ZMO1380 (Transcriptional regulator, AraC family) in Zymomonas mobilis

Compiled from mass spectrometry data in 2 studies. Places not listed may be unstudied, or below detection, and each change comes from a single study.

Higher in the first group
- ammonium-limited shift to N2 fixation (1 h) vs ammonium-replete control at 1 h [anaerobic minimal-medium cultures of Zymomonas mobilis ZM4 grown on glucose]: 2× (n=2)
- ammonium-limited shift to N2 fixation (2 h) vs ammonium-replete control at 2 h [anaerobic minimal-medium cultures of Zymomonas mobilis ZM4 grown on glucose]: 3.2× (n=2)

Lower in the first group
- lignocellulose-derived inhibitors vs none, late-glucose phase [xylose-utilizing Zymomonas mobilis 2032 cells fermenting synthetic hydrolysate]: 1.6× (n=3)